== PAFAH1B1 Platelet-activating factor acetylhydrolase IB subunit alpha, Canis lupus ==

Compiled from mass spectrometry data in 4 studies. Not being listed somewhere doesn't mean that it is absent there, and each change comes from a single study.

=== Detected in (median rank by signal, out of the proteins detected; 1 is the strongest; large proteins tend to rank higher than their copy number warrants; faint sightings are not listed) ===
  endothelial colony-forming cells  no. 1200 of 7200 (1 study)
  mammary tumor  no. 870 of 2000 (1 study)

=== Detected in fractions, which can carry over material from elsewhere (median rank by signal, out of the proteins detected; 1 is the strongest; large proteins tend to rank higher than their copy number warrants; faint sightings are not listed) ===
  distal colon, mucus  no. 1100 of 3600 (1 study)

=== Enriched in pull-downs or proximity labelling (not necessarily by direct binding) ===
  streptavidin pull-downs of APEX2 proximity-labelled proteins from MDCK-II cells; Pals1-APEX2-EGFP with H2O2 (0 min) vs no-peroxide control: quantified only in Pals1 0 min (n=3)